SOSS complex subunit B1 (Nabp2) in Rattus norvegicus

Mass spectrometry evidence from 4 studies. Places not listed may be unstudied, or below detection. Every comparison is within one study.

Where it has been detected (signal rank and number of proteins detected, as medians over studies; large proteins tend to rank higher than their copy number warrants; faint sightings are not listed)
R28 cells: rank 1800 of 4200 (1 study)
INS-1 cells: rank 2300 of 5000 (1 study)
PC12 cells: rank 2300 of 3900 (1 study)
INS-1E cells: rank 4600 of 10000 (1 study)

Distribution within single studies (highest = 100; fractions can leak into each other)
fractions of INS-1E cells: nucleus 100, cytoplasm 47, whole 40, membranes 29

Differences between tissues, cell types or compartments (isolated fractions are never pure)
nucleus vs total lysate, in Rattus norvegicus INS-1E cells: 2.1-fold higher (n=3)